**SSHG_02720 (Cytochrome P450) in Streptomyces albus**

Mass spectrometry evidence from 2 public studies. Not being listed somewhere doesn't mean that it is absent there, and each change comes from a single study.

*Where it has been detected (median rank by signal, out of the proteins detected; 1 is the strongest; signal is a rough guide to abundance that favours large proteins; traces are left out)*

cultured cells [rank 1400 of 2200 (1 study)]

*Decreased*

Streptomyces albus cultures grown in test tubes for 1 day; 1 copy of CYP119 vs control strain without CYP119: 3.7× (n=6)
Streptomyces albus cultures grown in test tubes for 1 day; 3 copies of CYP119 vs control strain without CYP119: 3.2× (n=6)